Amino acids and related metabolites in unstimulated mouse bone marrow-derived macrophages, positive-mode LC-MS

Bone marrow cells from wild-type mice were cultured with M-CSF, supplied as L929 cell supernatant, until they became macrophages, and were then left unstimulated. They are the reference for experiments in which macrophages were fed E. coli. Cell extracts were analysed by reversed-phase LC-MS in positive ion mode, which mainly captures amino acids, polyamines, nucleosides and acylcarnitines.

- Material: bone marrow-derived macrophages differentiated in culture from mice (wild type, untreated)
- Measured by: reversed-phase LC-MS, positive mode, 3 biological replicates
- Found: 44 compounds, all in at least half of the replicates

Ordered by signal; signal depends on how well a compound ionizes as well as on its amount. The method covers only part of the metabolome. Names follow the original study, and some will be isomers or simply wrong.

1. Spermidine
2. Creatine
3. Glutamic acid
4. Adenosine
5. Nicotinamide
6. 5-Oxoproline
7. Valine
8. Arginine
9. Proline
10. Glutamine
11. Cysteine
12. Adenine
13. Alanine
14. Aspartic acid
15. Indole-3-acetic acid
16. CAR 2:0
17. Acetylcholine
18. Spermine
19. Citrulline
20. Tryptophan
21. Methionine
22. Guanidoacetic acid
23. Cysteinylglycine
24. Putrescine
25. CAR 3:0
26. gamma-Glutamylcysteine
27. NAD+
28. Histidine
29. Asparagine
30. Picolinic acid
31. Homocysteine
32. gamma-Glutamyl-gamma-aminobutyric acid
33. S-Adenosylmethionine
34. Anthranilic acid
35. gamma-Glutamylputrescine
36. gamma-Glutamylalanine
37. 5-Hydroxyisouric acid
38. 4-Acetamidobutanoic acid
39. CAR 4:0
40. Kynurenine
41. N-Formylkynurenine
42. Methionine sulfoxide
43. gamma-Glutamylglutamine
44. N-Acetylcitrulline

The polyamine spermidine, creatine, glutamate, adenosine and nicotinamide rank highest. The list also includes glutathione-related dipeptides such as gamma-glutamylcysteine and cysteinylglycine, as well as short-chain acylcarnitines.